# CLIP2, CAP-Gly domain-containing linker protein 2 in Homo sapiens (entries 1 to 226 of 680)

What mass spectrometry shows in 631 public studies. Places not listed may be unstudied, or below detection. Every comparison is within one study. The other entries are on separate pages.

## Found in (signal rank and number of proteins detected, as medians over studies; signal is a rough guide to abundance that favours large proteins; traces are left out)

* decidua	#110 of 1900 (1 study)
* iPSC-derived neural cells	#380 of 8300 (1 study)
* NBL-S cells	#280 of 3900 (1 study)
* fibroblasts (Homo sapiens with Murine respirovirus)	#390 of 7300 (1 study)
* iPSC-derived neuronal cells	#410 of 7600 (1 study)
* osteoblasts	#440 of 7100 (1 study)
* perirhinal cortex	#380 of 4900 (1 study)
* entorhinal cortex	#390 of 4800 (1 study)
* premotor cortex	#350 of 3700 (1 study)
* midbrain organoids	#400 of 4400 (2 studies, 370 to 440)
* CA1 region of hippocampus	#450 of 5300 (1 study)
* GSC456 glioblastoma stem cells	#540 of 7000 (1 study)
* pancreatic cancer cell lines	#390 of 3500 (1 study)
* glioblastoma tumor	#390 of 3100 (1 study)
* mesangial cells	#590 of 6800 (1 study)
* cortical organoids	#500 of 4900 (4 studies, 67 to 2100)
* soleus muscle	#580 of 5800 (1 study)
* glioblastoma cells	#610 of 6400 (5 studies, 360 to 2600)
* RC-K8 cells	#700 of 7800 (1 study)
* hippocampal graft (Homo sapiens with Mus musculus)	#700 of 7600 (1 study)
* TEX cells	#670 of 6800 (1 study)
* HCCLM3 cells	#630 of 5800 (1 study)
* hippocampus	#530 of 4100 (4 studies, 340 to 700)
* prefrontal cortex	#620 of 5100 (2 studies, 310 to 940)
* TIG-3 cells	#710 of 6700 (1 study)
* chorionic villi	#340 of 1500 (1 study)
* renal proximal tubular epithelial cells	#780 of 7500 (1 study)
* AsPC-1 cells	#570 of 4000 (3 studies, 540 to 730)
* renal proximal tubular epithelial cells (Homo sapiens with BK polyomavirus)	#790 of 7500 (1 study)
* pluripotent stem cell-derived neurons	#610 of 4100 (1 study)
* colon cancer cells	#770 of 6100 (1 study)
* fibroblasts (Homo sapiens with Human betaherpesvirus 5)	#820 of 6900 (1 study)
* differentiated neural progenitor cells	#780 of 5900 (1 study)
* colon submucosa/wall	#570 of 3000 (1 study)
* HFFF2 cells (Homo sapiens with Human betaherpesvirus 5)	#870 of 6800 (1 study)
* motor cortex	#590 of 3000 (1 study)
* NLF cells	#650 of 3600 (1 study)
* giant cell tumor of bone cells	#920 of 7000 (1 study)
* iPSC-derived astrocytes (Homo sapiens with JC polyomavirus)	#960 of 7600 (1 study)
* cerebral cortex	#760 of 4600 (6 studies, 380 to 1700)
* medial ganglionic eminence	#320 of 760 (1 study)
* dorsolateral prefrontal cortex	#630 of 2800 (1 study)
* iPSC-derived cortical neurons	#880 of 5500 (2 studies, 270 to 1500)
* HFFF2 cells	#980 of 6700 (1 study)
* SK-HEP-1 cells	#730 of 3600 (1 study)
* diffuse intrinsic pontine glioma cells	#800 of 4100 (1 study)
* synovial membrane	#1100 of 7000 (1 study)
* HSMM-C3 cells	#820 of 4100 (1 study)
* induced neurons	#1000 of 5900 (5 studies, 490 to 2300)
* blood platelets	#580 of 1900 (3 studies, 520 to 890)
* dermal interstitial fluid	#470 of 1300 (1 study)
* dorsal subventricular zone	#380 of 770 (1 study)
* striatum	#400 of 840 (1 study)
* iPSC-derived dopaminergic neurons	#1300 of 8800 (1 study)
* HFFF-TERT fibroblasts (Homo sapiens with human cytomegalovirus)	#1000 of 5800 (1 study)
* blood serum	#500 of 1300 (1 study)
* lateral ganglionic eminence	#380 of 770 (1 study)
* medulloblastoma	#1200 of 7700 (2 studies, 890 to 1500)
* HFFF-TERT fibroblasts (Homo sapiens with Human betaherpesvirus 5)	#1200 of 7000 (2 studies, 680 to 1600)
* RH36 cells	#910 of 4300 (1 study)
* platelets	#810 of 3300 (6 studies, 370 to 1200)
* HFFF-TERT fibroblasts	#1200 of 6900 (2 studies, 930 to 1400)
* SK-N-SH cells (Homo sapiens with Severe acute respiratory syndrome coronavirus 2)	#960 of 4600 (1 study)
* HFFF-TERT fibroblasts (Homo sapiens with Vaccinia virus)	#1200 of 6900 (2 studies, 900 to 1500)
* cerebellar white matter	#430 of 890 (1 study)
* spinal cord	#410 of 820 (1 study)
* frontal cortex	#870 of 3500 (6 studies, 420 to 1600)
* A-498 cells	#1300 of 7400 (1 study)
* kidney tubular epithelial cells	#1400 of 9200 (1 study)
* sensorimotor cortex	#860 of 3200 (1 study)
* CD34+ hematopoietic stem/progenitor cells	#1300 of 7000 (1 study)
* subplate	#450 of 830 (1 study)
* iPSC-derived microglia	#1200 of 6500 (3 studies, 680 to 2800)
* pancreatic neuroendocrine neoplasm	#1300 of 7000 (1 study)
* valve interstitial cells	#1400 of 7600 (1 study)
* SW480 and SW620 cells	#950 of 3700 (1 study)
* middle temporal gyrus	#890 of 3200 (1 study)
* brain	#1100 of 4500 (4 studies, 590 to 1700)
* lentoid bodies	#1500 of 8700 (1 study)
* KBM-7 cells	#1400 of 7500 (1 study)
* fibroblasts (Homo sapiens with human cytomegalovirus)	#1300 of 6600 (1 study)
* bone marrow mesenchymal stem cells	#1200 of 5500 (2 studies, 740 to 1700)
* medulloblastoma tumor	#1500 of 8300 (1 study)
* A549 cells (Homo sapiens with Simian adenovirus Y25 with Severe acute respiratory syndrome coronavirus 2)	#1400 of 6400 (1 study)
* cerebellar cortex	#580 of 1100 (2 studies, 420 to 740)
* cortical plate	#880 of 2600 (1 study)
* OE33 cells	#1100 of 3700 (1 study)
* substantia nigra	#1300 of 5000 (2 studies, 1100 to 1500)
* nasal secretions	#670 of 1400 (1 study)
* U-87 MG cells	#1600 of 7400 (3 studies, 1500 to 3500)
* white matter	#930 of 2600 (5 studies, 570 to 1500)
* LGG275 astrocytoma cells	#1300 of 5300 (1 study)
* cervical squamous cell carcinoma cells	#1500 of 6300 (1 study)
* embryoid bodies	#1600 of 7200 (1 study)
* GP2d cells	#1500 of 6200 (1 study)
* Purkinje cells	#1100 of 3400 (1 study)
* iPSC-derived retinal pigment epithelium	#1700 of 7600 (1 study)
* temporal cortex	#1300 of 4800 (2 studies, 1100 to 1500)
* fibroblasts	#1600 of 7000 (4 studies, 350 to 5300)
* pleura	#1400 of 5500 (1 study)
* cerebral organoids	#1500 of 5700 (8 studies, middle half 1100 to 2200)
* HUVEC-CS cells	#1500 of 5900 (1 study)
* iPSC-derived neurons	#1600 of 6900 (5 studies, 860 to 3200)
* meninges	#970 of 2400 (1 study)
* MD55A3 cells	#1700 of 7700 (1 study)
* high-grade glioma	#1200 of 3500 (2 studies, 900 to 1400)
* 1BR3-hTERT cells	#1700 of 7400 (1 study)
* dermal microvascular endothelial cells	#1600 of 6700 (2 studies, 1200 to 2000)
* patient-derived glioblastoma cells	#1300 of 4100 (1 study)
* Huh7 cells (Homo sapiens with MERS coronavirus)	#1700 of 6900 (1 study)
* Capan-2 cells	#1400 of 4900 (1 study)
* skeletal muscle fibers	#1000 of 2400 (1 study)
* SD-1 cells	#1600 of 5700 (1 study)
* cortical neurons	#960 of 2200 (1 study)
* SNU-C5 cells (Homo sapiens with Escherichia coli)	#2000 of 9100 (1 study)
* osteosarcoma cells	#1800 of 7100 (1 study)
* epithelial cells	#1100 of 2900 (1 study)
* iPSC-derived myoblasts	#1600 of 5700 (1 study)
* olfactory bulb	#1200 of 3000 (2 studies, 860 to 1500)
* QH cells	#1300 of 3500 (1 study)
* mesenchymal stem cells	#1700 of 6300 (3 studies, 620 to 1800)
* LX-2 cells	#1800 of 7300 (2 studies, 1500 to 2200)
* lymphoblastoid cells	#1300 of 3600 (2 studies, 830 to 1700)
* HaCaT cells (Homo sapiens with Human alphaherpesvirus 1)	#1600 of 5800 (1 study)
* liver endothelial cells	#2000 of 8400 (1 study)
* brainstem	#1400 of 4000 (1 study)
* WI-38 cells	#1100 of 2500 (1 study)
* peripheral blood leukocytes	#1400 of 4100 (1 study)
* SNU-C5 cells	#1900 of 8000 (1 study)
* 1321N1 cells	#2300 of 11000 (1 study)
* LM2 cells	#1900 of 7400 (1 study)
* NCI-H1568 cells	#1900 of 7200 (1 study)
* colon	#1500 of 4400 (6 studies, 570 to 3100)
* Merkel cell carcinoma xenograft tumor (Homo sapiens with Mus musculus)	#2300 of 11000 (1 study)
* NALM-6 cells	#2000 of 8100 (1 study)
* colon organoids	#1700 of 5400 (2 studies, 1500 to 1800)
* neurons	#1700 of 5800 (1 study)
* brain microvascular endothelial cells	#1600 of 4900 (3 studies, 1400 to 3200)
* occipital cortex	#1400 of 3800 (1 study)
* U251 cells	#1700 of 5400 (3 studies, 1600 to 4000)
* BJ-5ta cells	#1900 of 6400 (1 study)
* meningioma	#1100 of 2100 (1 study)
* A549 cells (Homo sapiens with Severe acute respiratory syndrome coronavirus 2)	#1800 of 6000 (2 studies, 1500 to 2100)
* SEM cells	#2100 of 8100 (1 study)
* HPAF-II cells	#1500 of 3800 (2 studies, 1300 to 1600)
* SK-MEL-28 cells	#2500 of 11000 (1 study)
* parietal cortex	#1500 of 3700 (1 study)
* cancer-associated fibroblasts	#2000 of 6700 (2 studies, 830 to 3100)
* pancreatic tumor	#2200 of 8200 (2 studies, 1700 to 2700)
* double-positive cells	#1800 of 5800 (1 study)
* temporal lobe	#1500 of 3800 (1 study)
* C3A cells	#1400 of 3400 (1 study)
* choroid plexus organoids	#2000 of 6300 (1 study)
* differentiated neurons	#1400 of 3200 (1 study)
* colon goblet cells	#2000 of 6800 (1 study)
* SNU-423 cells	#2000 of 6600 (1 study)
* KM12L4a cells	#1900 of 5600 (1 study)
* neural progenitor cells	#2000 of 6500 (4 studies, 830 to 3900)
* iPSC-derived midbrain dopaminergic neurons	#2100 of 6800 (2 studies, 1600 to 2500)
* LS180 cells	#2600 of 11000 (1 study)
* ARPE-19 cells	#2300 of 8300 (1 study)
* intestinal organoid monolayers (Homo sapiens with microbial community)	#2000 of 6300 (1 study)
* Panc-1 cells	#2200 of 7200 (4 studies, 1300 to 4400)
* COR-L24 cells	#2400 of 8500 (1 study)
* retinal pigment epithelium	#2200 of 7100 (1 study)
* cerebellum	#1600 of 3700 (5 studies, 880 to 2300)
* skin-derived mast cells	#1600 of 4100 (1 study)
* frontal lobe	#1400 of 3000 (1 study)
* SK-MEL-239 cells	#1800 of 4700 (1 study)
* colorectal cancer organoids	#2100 of 6200 (3 studies, 1200 to 3500)
* synovial fibroblasts	#1700 of 4100 (2 studies, 880 to 2500)
* lung endothelial cells	#2400 of 8500 (1 study)
* colorectal adenoma	#2100 of 6300 (2 studies, 1600 to 2600)
* SH-SY5Y cells	#2300 of 7500 (13 studies, middle half 2000 to 3400)
* peripheral blood mononuclear cells	#2100 of 6300 (3 studies, 1000 to 3700)
* iPSC-derived astrocytes	#2200 of 6800 (4 studies, 1600 to 4300)
* T24 cells	#2300 of 7700 (2 studies, 1200 to 3500)
* THP-1 macrophages (Homo sapiens with Vaccinia virus)	#2300 of 7200 (1 study)
* GAMG cells	#2200 of 7000 (2 studies, 1800 to 2700)
* neural stem cells	#2500 of 8400 (2 studies, 2100 to 2800)
* Tig120 fibroblasts	#1600 of 3500 (1 study)
* iPSC-derived cardiomyocytes	#2500 of 8800 (2 studies, 1300 to 3700)
* TT cells	#2400 of 8100 (1 study)
* colon mucosa	#1700 of 3700 (4 studies, 1300 to 2500)
* cardiac endothelial cells	#2500 of 8400 (1 study)
* embryonic stem cells	#2400 of 8000 (4 studies, 1800 to 3600)
* enteroids	#2200 of 6300 (1 study)
* head and neck squamous cell carcinoma tumor	#2600 of 9200 (1 study)
* exocrine pancreas parenchyma	#2100 of 5900 (1 study)
* esophagus	#1900 of 4600 (2 studies, 190 to 3600)
* RPTEC/TERT1 cells	#1800 of 4000 (1 study)
* Huh7 cells (Homo sapiens with SARS coronavirus)	#2200 of 6500 (1 study)
* mobilized peripheral blood CD34+ cells	#2500 of 8300 (1 study)
* HFF-1 cells (Homo sapiens with Monkeypox virus)	#1500 of 3000 (1 study)
* urothelial cells	#2400 of 7500 (1 study)
* A549 cells (Homo sapiens with Influenza A virus)	#2600 of 8600 (3 studies, 2400 to 4000)
* amygdala	#1200 of 1700 (1 study)
* BT40 cells	#1900 of 4600 (1 study)
* Ewing sarcoma xenograft tumors (Homo sapiens with Mus musculus)	#2100 of 5600 (1 study)
* MEL202 R625G-DEG cells	#2500 of 7900 (1 study)
* Hs 578T cells	#2100 of 5600 (2 studies, 1300 to 2900)
* iPSC-derived cardioids	#1900 of 4600 (1 study)
* low-grade serous ovarian carcinoma cell lines	#2100 of 5500 (1 study)
* cancer cell lines	#2400 of 6900 (2 studies, 1800 to 3000)
* NCI-H1975 cells	#2100 of 5500 (2 studies, 1700 to 2600)
* HMy2.C1R cells	#2500 of 7700 (1 study)
* kidney endothelial cells	#2600 of 8500 (1 study)
* Hep3B2.1-7 cells	#2300 of 6600 (1 study)
* pheochromocytoma cells	#1700 of 3600 (1 study)
* urothelial cells (Homo sapiens with BK polyomavirus)	#2500 of 7500 (1 study)
* ReN-derived astrocytes	#1400 of 2300 (1 study)
* SW620 cells	#2400 of 6800 (3 studies, 1800 to 3200)
* metastatic pancreatic ductal adenocarcinoma tumor	#2400 of 7000 (1 study)
* KG-1 cells	#2300 of 6000 (1 study)
* stem cell-derived islets	#2000 of 4700 (1 study)
* skin fibroblasts	#1800 of 3900 (6 studies, 510 to 2200)
* neural stem cell spheroids	#1500 of 2600 (1 study)
* OVCAR-8 cells	#2400 of 6300 (2 studies, 1900 to 2900)
* telencephalic organoids	#2300 of 5900 (1 study)
* leukemic stem/progenitor cells	#2600 of 7800 (1 study)
* A431 cells	#2700 of 7900 (1 study)
* HCA2 fibroblasts	#1300 of 2000 (1 study)
* THP-1 macrophages	#2100 of 5100 (2 studies, 2000 to 2300)
* PC-3 cells	#2400 of 6600 (6 studies, 1100 to 4200)
* transplanted colon organoids	#2000 of 4700 (1 study)
* intestinal epithelial cell monolayers	#2200 of 5500 (1 study)